## Indolepyruvate oxidoreductase subunit IorA (iorA) in Clostridioides difficile

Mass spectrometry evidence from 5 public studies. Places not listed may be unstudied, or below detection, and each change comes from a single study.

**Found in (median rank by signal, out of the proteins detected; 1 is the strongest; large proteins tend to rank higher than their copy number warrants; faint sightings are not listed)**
• spores; #35 of 1100 (1 study)
• cultured cells (Clostridioides difficile with Agathobacter rectalis); #54 of 1700 (1 study)
• cultured cells; #450 of 1600 (3 studies, 120 to 750)

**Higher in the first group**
• Clostridioides difficile ATCC 9689 cells grown in RCM medium in a transwell bottom chamber; co-culture with Bifidobacterium longum (separated by transwell membrane, 10 h) vs monoculture: 2.1x (n=4)
• Clostridioides difficile 630 grown anaerobically in mGAM medium; co-culture with Agathobacter rectalis vs mono-culture: 2.2x (n=4)